LTBP4, Latent-transforming growth factor beta-binding protein 4, Sus scrofa

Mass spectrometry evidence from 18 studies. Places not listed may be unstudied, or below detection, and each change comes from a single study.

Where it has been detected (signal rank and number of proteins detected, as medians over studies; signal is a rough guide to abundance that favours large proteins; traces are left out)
artery	#110 of 2100 (1 study)
lung lower lobe	#440 of 3200 (1 study)
vocal fold	#320 of 1600 (1 study)
cerebrospinal fluid	#250 of 740 (1 study)
lung upper lobe	#520 of 2900 (1 study)
heart	#680 of 2400 (1 study)
lung	#940 of 4200 (2 studies, 500 to 1400)
lung	#910 of 2800 (2 studies, 150 to 1700)
longissimus dorsi muscle	#1500 of 5100 (1 study)
breast	#1100 of 2200 (1 study)
fermented sausage (Sus scrofa with Lactococcus lactis)	#1100 of 1900 (1 study)
endometrium	#1800 of 5100 (1 study)
skeletal muscle	#1800 of 3000 (1 study)
heart left ventricle	#2000 of 3500 (1 study)
pancreas	#3500 of 6500 (2 studies, 3200 to 3800)

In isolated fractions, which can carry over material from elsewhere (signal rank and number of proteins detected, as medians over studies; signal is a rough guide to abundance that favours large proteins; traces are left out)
artery, decellularized extracellular matrix	#70 of 2400 (1 study)
heart, extracellular matrix	#100 of 530 (1 study)
small intestine, extracellular matrix	#130 of 700 (1 study)
stomach, decellularized extracellular matrix	#160 of 660 (1 study)

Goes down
adult pig vs piglet source tissue, in decellularized stomach extracellular matrix from pigs: 2.2-fold (n=3)